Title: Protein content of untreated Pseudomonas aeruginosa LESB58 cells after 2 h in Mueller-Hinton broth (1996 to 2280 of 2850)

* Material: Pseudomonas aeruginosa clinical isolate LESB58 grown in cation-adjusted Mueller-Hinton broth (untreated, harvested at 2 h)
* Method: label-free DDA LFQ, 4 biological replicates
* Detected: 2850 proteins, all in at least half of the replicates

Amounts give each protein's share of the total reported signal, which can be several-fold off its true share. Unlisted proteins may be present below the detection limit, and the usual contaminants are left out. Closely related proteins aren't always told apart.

* hutI, Imidazolonepropionase [Q9HU91]: 15 ppm
* PA4396, Probable two-component response regulator [Q9HW10]: 15 ppm
* PA0361, Glutathione hydrolase proenzyme [Q9I6D3]: 15 ppm
* PA1702, Uncharacterized protein [Q9I328]: 15 ppm
* PA3922, Uncharacterized protein PA3922 [Q9HX91]: 15 ppm
* PA5061, Poly(3-hydroxyalkanoate) granule-associated protein PhaI [Q9HUC2]: 15 ppm
* gnuT, Gluconate permease [Q9ZIJ1]: 15 ppm
* PA5376, Probable ATP-binding component of ABC transporter [Q9HTI8]: 15 ppm
* PA3416, 2-oxoisovalerate dehydrogenase subunit beta [Q9HYI9]: 15 ppm
* truA, tRNA pseudouridine synthase A [O87016]: 15 ppm
* tilS, tRNA(Ile)-lysidine synthase [Q9HXZ3]: 15 ppm
* algX, Alginate biosynthesis protein AlgX [Q51372]: 15 ppm
* aceK, Isocitrate dehydrogenase kinase/phosphatase [Q9I3W8]: 15 ppm
* PA2266, Probable cytochrome c [Q9I1K7]: 15 ppm
* atuR, Repressor of atu genes [Q9HZW2]: 15 ppm
* PA1890, Probable glutathione S-transferase [Q9I2K7]: 15 ppm
* PA2954, DUF1285 domain-containing protein [Q9HZP4]: 15 ppm
* rubA1, Rubredoxin-1 [Q9HTK7]: 15 ppm
* pscU, Translocation protein in type III secretion [Q9I337]: 15 ppm
* PA1675, Smr domain-containing protein [Q9I350]: 15 ppm
* ftsW, Probable peptidoglycan glycosyltransferase FtsW [Q9HW00]: 15 ppm
* PA4564, CreA protein [Q9HVM0]: 15 ppm
* PA3038, Probable porin [Q9HZH0]: 15 ppm
* corA, Magnesium transport protein CorA [Q9HTT2]: 15 ppm
* PA1407, S-adenosylmethionine-dependent methyltransferase domain-containing protein [Q9I3T7]: 15 ppm
* PA4011, Phosphatidic acid phosphatase type 2/haloperoxidase domain-containing protein [Q9HX16]: 15 ppm
* PA2801, Acyl-CoA thioesterase [Q9I042]: 15 ppm
* ubiX, Flavin prenyltransferase UbiX [Q9HX08]: 15 ppm
* PA5330, DUF4124 domain-containing protein [Q9HTM5]: 15 ppm
* PA1753, UspA domain-containing protein [Q9I2Y4]: 14 ppm
* PA1112, Glucose/Sorbosone dehydrogenase domain-containing protein [Q9I4M3]: 14 ppm
* PA3683, DUF72 domain-containing protein [Q9HXV7]: 14 ppm
* PA5176, Nudix hydrolase domain-containing protein [Q9HU13]: 14 ppm
* PA1648, Probable oxidoreductase [Q9I377]: 14 ppm
* rpmE2, Large ribosomal subunit protein bL31B [Q9HY25]: 14 ppm
* pstA, Phosphate transport system permease protein PstA [Q9HTJ5]: 14 ppm
* glsA, Glutaminase [Q9I387]: 14 ppm
* PA3322, HTH merR-type domain-containing protein [Q9HYS3]: 14 ppm
* nuoA2, NADH-quinone oxidoreductase subunit A 2 [Q9I0K1]: 14 ppm
* pxpA3, 5-oxoprolinase subunit A 3 [Q9HVR0]: 14 ppm
* PA2732, Helicase ATP-binding domain-containing protein [Q9I0B0]: 14 ppm
* rlmM, Ribosomal RNA large subunit methyltransferase M [Q9I3F4]: 14 ppm
* PA1652, Transmembrane protein [Q9I373]: 14 ppm
* PA0756, Probable two-component response regulator [Q9I5H3]: 14 ppm
* UPI00000BF354: 14 ppm
* algK, Alginate biosynthesis protein AlgK [P96956]: 14 ppm
* tsaC, Threonylcarbamoyl-AMP synthase [Q9I7A5]: 14 ppm
* ftsQ, Cell division protein FtsQ [G3XDA7]: 14 ppm
* migA, Alpha-1,6-rhamnosyltransferase MigA [Q9I5M1]: 14 ppm
* PA1602, Probable oxidoreductase [Q9I3B9]: 14 ppm
* UPI000188FA6D: 14 ppm
* PA2034, Methyltransferase domain-containing protein [Q9I281]: 14 ppm
* mcpB, Methyl-accepting chemotaxis protein McpB [Q9I6V6]: 14 ppm
* PA3301, Serine aminopeptidase S33 domain-containing protein [Q9HYU2]: 14 ppm
* tusA, Sulfur carrier protein TusA [Q9I3F3]: 14 ppm
* PA1673, Bacteriohemerythrin [Q9I352]: 14 ppm
* tssA1, Type VI secretion system component TssA1 [Q9I750]: 14 ppm
* PA5498, High-affinity zinc uptake system protein ZnuA [Q9HT75]: 14 ppm
* PA2542, Translocation and assembly module TamB C-terminal domain-containing protein [Q9I0U2]: 14 ppm
* PA1745, Lipoprotein [Q9I2Z2]: 14 ppm
* rsmJ, Ribosomal RNA small subunit methyltransferase J [Q9HXW0]: 14 ppm
* ambC, AmbC [Q9I1H1]: 14 ppm
* PA3483, DUF4349 domain-containing protein [Q9HYC6]: 14 ppm
* cmaX, Divalent cation transporter CmaX [Q9ZIH2]: 14 ppm
* PA3352, Flagellar protein FlgN [Q9HYP4]: 14 ppm
* PA5003, GNAT family N-acetyltransferase [Q9HUG2]: 14 ppm
* PA2911, Probable TonB-dependent receptor [Q9HZT6]: 14 ppm
* opmQ, Pyoverdine export outer membrane protein OpmQ [Q9I189]: 14 ppm
* cobC, Threonine-phosphate decarboxylase [Q9I468]: 13 ppm
* PA5251, Small-conductance mechanosensitive channel [Q9HTU3]: 13 ppm
* PA3273, Transcriptional regulator [Q9HYW8]: 13 ppm
* cobH, Precorrin-8X methylmutase [Q9HZU2]: 13 ppm
* PA2410, Metal ABC transporter substrate-binding protein [Q9I171]: 13 ppm
* mexG, DoxX family protein [Q9HWH6]: 13 ppm
* icp, Inhibitor of cysteine peptidase [Q9I5G0]: 13 ppm
* PA1181, Diguanylate cyclase [Q9I4F7]: 13 ppm
* PA3133, Probable transcriptional regulator [Q9HZ91]: 13 ppm
* PA1842, DUF469 domain-containing protein [Q9I2Q3]: 13 ppm
* dusA, tRNA-dihydrouridine(20/20a) synthase [Q9I048]: 13 ppm
* chpB, protein-glutamate methylesterase [G3XD63]: 13 ppm
* bglX, Periplasmic beta-glucosidase [Q9I311]: 13 ppm
* PA3212, Probable ATP-binding component of ABC transporter [Q9HZ28]: 13 ppm
* PA5299, Acetyl-CoA hydrolase/transferase C-terminal domain-containing protein [Q9HTQ5]: 13 ppm
* PA4948, tRNA threonylcarbamoyladenosine biosynthesis protein TsaE [Q9HUL6]: 13 ppm
* PA3699, Probable transcriptional regulator [Q9HXU1]: 13 ppm
* PA4644, Cupin fold metalloprotein WbuC cupin domain-containing protein [Q9HVE8]: 13 ppm
* PA5231, Probable ATP-binding/permease fusion ABC transporter [Q9HTV9]: 13 ppm
* thiE, Thiamine-phosphate synthase [Q9HX40]: 13 ppm
* vgrG1a, Type VI secretion system spike protein VgrG1a [Q9I741]: 13 ppm
* mltG, Endolytic murein transglycosylase [Q9HZN7]: 13 ppm
* PA4788, MaoC-like domain-containing protein [Q9HV20]: 13 ppm
* PA4769, Pyruvate dehydrogenase complex repressor [Q9HV39]: 13 ppm
* ribC, Riboflavin synthase [Q9HWX3]: 13 ppm
* PA1669, Type VI secretion system membrane subunit TssM [Q9I356]: 13 ppm
* PA4928, UPF0313 protein PA4928 [Q9HUN6]: 13 ppm
* pvdL, PvdL [Q9I157]: 13 ppm
* PA3426, Probable enoyl CoA-hydratase/isomerase [Q9HYH9]: 13 ppm
* arnT, Undecaprenyl phosphate-alpha-4-amino-4-deoxy-L-arabinose arabinosyl transferase [Q9HY61]: 13 ppm
* PA4574, UPF0114 protein PA4574 [Q9HVL0]: 13 ppm
* PA4371, Cytochrome c domain-containing protein [Q9HW31]: 13 ppm
* PA1644, Flavin reductase like domain-containing protein [Q9I381]: 13 ppm
* mcpK, Methyl-accepting chemotaxis protein McpK [Q9HUB1]: 13 ppm
* PA3758, Probable N-acetylglucosamine-6-phosphate deacetylase [Q9HXN7]: 13 ppm
* nirM, Cytochrome c-551 [P00099]: 12 ppm
* gmhB, D-glycero-beta-D-manno-heptose-1,7-bisphosphate 7-phosphatase [Q9I7C0]: 12 ppm
* PA1570, Probable transcriptional regulator [Q9I3E7]: 12 ppm
* PA4064, Probable ATP-binding component of ABC transporter [Q9HWW4]: 12 ppm
* tssF1, Type VI secretion system component TssF1 [Q9I744]: 12 ppm
* arcD, Arginine/ornithine antiporter [P18275]: 12 ppm
* PA0926, Uncharacterized protein [Q9I531]: 12 ppm
* PA0920, Phosphatidylglycerol lysyltransferase [Q9I537]: 12 ppm
* PA1679, Uncharacterized protein [Q9I346]: 12 ppm
* bfiS, histidine kinase [Q9HWI4]: 12 ppm
* UPI000188FF3B: 12 ppm
* PA4129, DUF934 domain-containing protein [Q9HWQ2]: 12 ppm
* nadD, Probable nicotinate-nucleotide adenylyltransferase [Q9HX21]: 12 ppm
* PA3685, tRNA threonylcarbamoyladenosine biosynthesis protein TsaB [Q9HXV5]: 12 ppm
* PA3070, MoxR family ATPase [Q9HZD8]: 12 ppm
* PA2265, Gluconate dehydrogenase [Q9I1K8]: 12 ppm
* PA2864, DoxX family protein [Q9HZY2]: 12 ppm
* hutF, Formimidoylglutamate deiminase [Q9HU77]: 12 ppm
* desA, Delta-9 fatty acid desaturase, DesA [Q9I6K4]: 12 ppm
* PA2858, ABC3 transporter permease C-terminal domain-containing protein [Q9HZY6]: 12 ppm
* PA0583, 2-amino-4-hydroxy-6-hydroxymethyldihydropteridine diphosphokinase [Q9I5V4]: 12 ppm
* PA2680, NADPH:quinone reductase [Q9I0F8]: 12 ppm
* PA4401, Probable glutathione S-transferase [Q9HW05]: 12 ppm
* nhaB, Na(+)/H(+) antiporter NhaB [Q9I2S5]: 12 ppm
* PA4398, histidine kinase [Q9HW08]: 12 ppm
* PA3631, Selenium metabolism membrane protein YedE/FdhT [Q9HXZ9]: 12 ppm
* PA4571, Probable cytochrome c [Q9HVL3]: 12 ppm
* PA0656, Probable HIT family protein [Q9I5R5]: 12 ppm
* PA4223, Probable ATP-binding component of ABC transporter [Q9HWG6]: 12 ppm
* fadD2, Long-chain-fatty-acid--CoA ligase [Q9HYU3]: 12 ppm
* PA3855, Glutathione S-transferase family protein [Q9HXF1]: 12 ppm
* rbsR, Ribose operon repressor RbsR [Q9I2F5]: 12 ppm
* nuoL, NADH-quinone oxidoreductase subunit L [Q9I0J1]: 12 ppm
* PA4181, B3/B4 tRNA-binding domain-containing protein [Q9HWK0]: 12 ppm
* PA3794, Uncharacterized protein [Q9HXK3]: 12 ppm
* sfsA, Sugar fermentation stimulation protein homolog [Q9HV77]: 12 ppm
* PA0157, Probable Resistance-Nodulation-Cell Division (RND) efflux membrane fusion protein [Q9I6X5]: 12 ppm
* bphP, Bacteriophytochrome [Q9HWR3]: 12 ppm
* PA1504, Probable transcriptional regulator [Q9I3K8]: 12 ppm
* rrmA, rRNA methyltransferase [Q9I4H6]: 11 ppm
* rlmJ, Ribosomal RNA large subunit methyltransferase J [Q9HUF0]: 11 ppm
* PA2651, AI-2E family transporter [Q9I0I7]: 11 ppm
* PA0925, DUF306 domain-containing protein [Q9I532]: 11 ppm
* PA0080, Type VI secretion system lipoprotein TssJ [Q9I752]: 11 ppm
* PA3417, Pyruvate dehydrogenase E1 component subunit alpha [Q9HYI8]: 11 ppm
* PA2535, Probable oxidoreductase [Q9I0U9]: 11 ppm
* UPI000188FFC0: 11 ppm
* nuoN, NADH-quinone oxidoreductase subunit N [Q9I0I9]: 11 ppm
* PA4010, Putative 3-methyladenine DNA glycosylase [Q9HX17]: 11 ppm
* PA2872, CHAD domain-containing protein [Q9HZX4]: 11 ppm
* PA3329, Phthiocerol/phthiodiolone dimycocerosyl transferase [Q9HYR6]: 11 ppm
* PA3328, Probable FAD-dependent monooxygenase [Q9HYR7]: 11 ppm
* cobI, Precorrin-2 C(20)-methyltransferase [Q9HZU3]: 11 ppm
* PA4887, Probable major facilitator superfamily (MFS) transporter [Q9HUS6]: 11 ppm
* PA1413, Probable transcriptional regulator [Q9I3T1]: 11 ppm
* glnD, Bifunctional uridylyltransferase/uridylyl-removing enzyme [Q9Z9H0]: 11 ppm
* folK, 2-amino-4-hydroxy-6-hydroxymethyldihydropteridine pyrophosphokinase [Q9HV71]: 11 ppm
* PA2366, Uricase PuuD [Q9I1B3]: 11 ppm
* PA4320, Protein-glutamine gamma-glutamyltransferase-like C-terminal domain-containing protein [Q9HW81]: 11 ppm
* rnfC, Ion-translocating oxidoreductase complex subunit C [Q9HYB8]: 11 ppm
* PA2557, Probable AMP-binding enzyme [Q9I0S7]: 11 ppm
* narK1, Nitrite extrusion protein 1 [G3XD60]: 11 ppm
* PA1466, Glutathione S-transferase [Q9I3P6]: 11 ppm
* PA1825, Transmembrane protein [Q9I2S0]: 11 ppm
* hmuV, Hemin import ATP-binding protein HmuV [O68877]: 11 ppm
* PA3042, Uncharacterized protein [Q9HZG6]: 11 ppm
* PA0344, G domain-containing protein [Q9I6E9]: 11 ppm
* sbcD, Nuclease SbcCD subunit D [Q9HWB9]: 11 ppm
* PA0862, TenA family transcriptional regulator [Q9I579]: 11 ppm
* PA0881, MmgE/PrpD family protein [Q9I564]: 11 ppm
* PA2705, VWA domain-containing protein [Q9I0D7]: 11 ppm
* PA0797, Probable transcriptional regulator [Q9I5E1]: 11 ppm
* PA1205, Putative quercetin 2,3-dioxygenase PA1205 [Q9I4D3]: 11 ppm
* ccoQ2, Cytochrome c oxidase, cbb3-type, CcoQ subunit [E1JGJ7]: 11 ppm
* rsmC, Ribosomal RNA small subunit methyltransferase C [Q9HVG4]: 11 ppm
* PA4796, Glycine cleavage system protein H [Q9HV12]: 11 ppm
* pilP, Type IV pilus inner membrane component PilP [G3XCX7]: 11 ppm
* PA2525, Probable outer membrane protein [Q9I0V8]: 11 ppm
* PA5527, Knr4/Smi1-like domain-containing protein [Q9HT46]: 11 ppm
* PA0741, NAD(P)-binding domain-containing protein [Q9I5I8]: 11 ppm
* PA0041, Probable hemagglutinin [Q9I791]: 11 ppm
* PA4063, DUF2796 domain-containing protein [Q9HWW5]: 11 ppm
* PA1122, Probable peptide deformylase [Q9I4L3]: 11 ppm
* purN, Phosphoribosylglycinamide formyltransferase [Q9I514]: 11 ppm
* allA, Ureidoglycolate lyase [Q9I3J9]: 11 ppm
* atuD, Citronellyl-CoA dehydrogenase involved in catabolism of citronellol [Q9HZV8]: 11 ppm
* PA1616, Phosphohistidine phosphatase SixA [Q9I3A6]: 11 ppm
* rluA, Dual-specificity RNA pseudouridine synthase RluA [Q9HYZ4]: 11 ppm
* bkdR, Bkd operon transcriptional regulator [Q9I1M3]: 11 ppm
* motD, MotD [G3XD90]: 11 ppm
* PA3204, Probable two-component response regulator [Q9HZ36]: 11 ppm
* pbpG, D-alanyl-D-alanine endopeptidase [P72161]: 11 ppm
* PA3226, Probable hydrolase [Q9HZ14]: 11 ppm
* PA0799, Probable helicase [Q9I5D9]: 11 ppm
* xcpS, Type II secretion system protein F [Q00513]: 11 ppm
* PA2066, DUF218 domain-containing protein [Q9I249]: 11 ppm
* PA0127, Water stress and hypersensitive response domain-containing protein [Q9I705]: 11 ppm
* PA2660, Patatin-like phospholipase family protein [Q9I0H8]: 11 ppm
* PA2076, Probable transcriptional regulator [Q9I239]: 11 ppm
* PA3754, Nudix hydrolase domain-containing protein [Q9HXP1]: 10 ppm
* fleS, Sensor protein kinase FleS [Q9I4N4]: 10 ppm
* PA1103, Flagellar assembly protein FliH [Q9I4N2]: 10 ppm
* PA1791, Band 7 domain-containing protein [Q9I2V1]: 10 ppm
* PA3075, DUF7939 domain-containing protein [Q9HZD3]: 10 ppm
* PA0117, Probable short chain dehydrogenase [Q9I715]: 10 ppm
* dctB, C4-dicarboxylate transport sensor protein DctB [Q9HU20]: 10 ppm
* PA4840, SUI1 domain-containing protein [Q9HUX0]: 10 ppm
* PA4475, CN hydrolase domain-containing protein [Q9HVU6]: 10 ppm
* PA4349, Acyl-CoA dehydrogenase [Q9HW52]: 10 ppm
* cobL, Precorrin-6Y C(5,15)-methyltransferase [decarboxylating] [Q9HZU0]: 10 ppm
* PA1944, ATP-grasp domain-containing protein [Q9I2G0]: 10 ppm
* PA5474, Probable metalloprotease [Q9HT96]: 10 ppm
* sdhE, FAD assembly factor SdhE [Q9I5G9]: 10 ppm
* PA3978, Sel1 repeat family protein [G3XD26]: 10 ppm
* PA2822, GAF domain-containing protein [Q9I021]: 10 ppm
* PA1315, Probable transcriptional regulator [Q9I429]: 10 ppm
* PA3668, Fe-S metabolism associated domain-containing protein [Q9HXX2]: 10 ppm
* UPI000351023D: 10 ppm
* aroQ, Monofunctional chorismate mutase [Q9HU05]: 10 ppm
* folE1, GTP cyclohydrolase 1 1 [Q9HYG8]: 10 ppm
* ubiC, Probable chorismate pyruvate-lyase [Q9HTK1]: 10 ppm
* pilS, Sensor protein kinase PilS [P33639]: 10 ppm
* PA1357, YbaK/aminoacyl-tRNA synthetase-associated domain-containing protein [Q9I3Y7]: 10 ppm
* ruvC, Crossover junction endodeoxyribonuclease RuvC [Q51424]: 10 ppm
* cbiD, Cobalt-precorrin-5B C(1)-methyltransferase [Q9HZT9]: 10 ppm
* PA2281, Probable transcriptional regulator [Q9I1J4]: 10 ppm
* PA0663, Uncharacterized protein [Q9I5Q8]: 10 ppm
* PA3895, Probable transcriptional regulator [Q9HXB8]: 9.9 ppm
* queC, 7-cyano-7-deazaguanine synthase [Q9I4Z2]: 9.9 ppm
* rsgA, Small ribosomal subunit biogenesis GTPase RsgA [Q9HUL3]: 9.9 ppm
* PA3260, Probable transcriptional regulator [Q9HYY0]: 9.8 ppm
* PA5291, Probable choline transporter [Q9HTR3]: 9.8 ppm
* PA3759, Probable aminotransferase [Q9HXN6]: 9.8 ppm
* PA3202, YCII-related domain-containing protein [Q9HZ38]: 9.8 ppm
* pscP, Translocation protein in type III secretion [Q9I332]: 9.7 ppm
* PA5194, Phosphatidic acid phosphatase type 2/haloperoxidase domain-containing protein [Q9HTZ5]: 9.7 ppm
* PA4716, PhzF family phenazine biosynthesis protein [Q9HV82]: 9.6 ppm
* PA3660, Probable sodium/hydrogen antiporter [Q9HXX9]: 9.6 ppm
* PA3130, Acyl-CoA thioesterase [Q9HZ94]: 9.6 ppm
* PA4968, Esterase [Q9HUJ7]: 9.6 ppm
* ohrR, OhrR [Q9HZZ4]: 9.6 ppm
* PA0550, Xylose isomerase-like TIM barrel domain-containing protein [Q9I5Y6]: 9.5 ppm
* UPI00002244DE: 9.5 ppm
* motC, MotC [G3XD73]: 9.5 ppm
* UPI00000BF322: 9.5 ppm
* UPI000188FCA1: 9.5 ppm
* PA1729, Glutamine amidotransferase domain-containing protein [Q9I308]: 9.5 ppm
* PA5359, Lipoprotein [Q9HTJ9]: 9.5 ppm
* blc, Outer membrane lipoprotein Blc [Q9HU76]: 9.5 ppm
* PA4476, YhdP central domain-containing protein [Q9HVU5]: 9.4 ppm
* PA2601, Probable transcriptional regulator [Q9I0N6]: 9.4 ppm
* PA1929, DUF7660 domain-containing protein [Q9I2H5]: 9.4 ppm
* PA1234, Thioredoxin family protein [Q9I4A4]: 9.4 ppm
* copR, Two-component response regulator, CopR [Q9I034]: 9.4 ppm
* PA0116, HTH hxlR-type domain-containing protein [Q9I716]: 9.4 ppm
* PA3287, Putative ankyrin repeat protein PA3287 [Q9HYV6]: 9.4 ppm
* PA3920, P-type Cu(2+) transporter [Q9HX93]: 9.3 ppm
* PA1603, Probable transcriptional regulator [Q9I3B8]: 9.3 ppm
* prmC, Release factor glutamine methyltransferase [Q9HVC8]: 9.3 ppm
* PA0804, Probable oxidoreductase [Q9I5D4]: 9.3 ppm
* PA3856, SnoaL-like domain-containing protein [Q9HXF0]: 9.3 ppm
* PA5047, Peptidase M48 domain-containing protein [Q9HUD2]: 9.3 ppm
* PA4059, Methyltransferase [Q9HWW9]: 9.3 ppm
* eutB, Ethanolamine ammonia-lyase large subunit [Q9HX03]: 9.3 ppm
* PA4965, TIGR02281 family clan AA aspartic protease [Q9HUK0]: 9.2 ppm
* PA5006, Serine/threonine protein kinase [Q9HUF9]: 9.2 ppm
* PA4170, FAD/NAD(P)-binding domain-containing protein [Q9HWL1]: 9.1 ppm
* flgG, Flagellar basal-body rod protein FlgG [Q9I4P7]: 9.1 ppm
* PA1941, Cytochrome c domain-containing protein [Q9I2G3]: 9.1 ppm
* pncB2, Nicotinate phosphoribosyltransferase 2 [Q9HW26]: 9.1 ppm
* aguB, N-carbamoylputrescine amidohydrolase [Q9I6J8]: 9.1 ppm
* rep, ATP-dependent DNA helicase Rep [Q9HTQ8]: 9 ppm
* pilW, Type 4 fimbrial biogenesis protein PilW [G3XD15]: 9 ppm
* pvdE, Pyoverdine biosynthesis protein PvdE [Q9I183]: 9 ppm
* pheC, Cyclohexadienyl dehydratase [Q01269]: 9 ppm
* PA3041, Transmembrane protein [Q9HZG7]: 9 ppm
* PA3882, Methyltransferase type 11 domain-containing protein [Q9HXD0]: 9 ppm
* PA1913, Uncharacterized protein [Q9I2J1]: 9 ppm
* PA2533, Probable sodium:alanine symporter [Q9I0V1]: 8.9 ppm
* mraZ, Transcriptional regulator MraZ [Q9HVZ4]: 8.9 ppm
* UPI0001545FBE: 8.9 ppm
* PA0076, Type VI secretion system-associated protein TagF [Q9I756]: 8.9 ppm